Danio rerio sbf1 (Myotubularin-related protein 5 isoform X1)

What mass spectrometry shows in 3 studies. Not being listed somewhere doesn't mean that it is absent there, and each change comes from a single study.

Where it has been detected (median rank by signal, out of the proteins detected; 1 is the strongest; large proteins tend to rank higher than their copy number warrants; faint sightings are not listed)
• sperm	#1300 of 4700 (1 study)
• PAC2 cells	#4500 of 6400 (1 study)

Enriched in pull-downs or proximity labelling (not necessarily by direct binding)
• BONCAT (DBCO-agarose click) pull-downs from whole zebrafish larvae; AHA-labeled (4 mM, 48 h) vs unlabeled control: quantified only in AHA 48 h (n=3)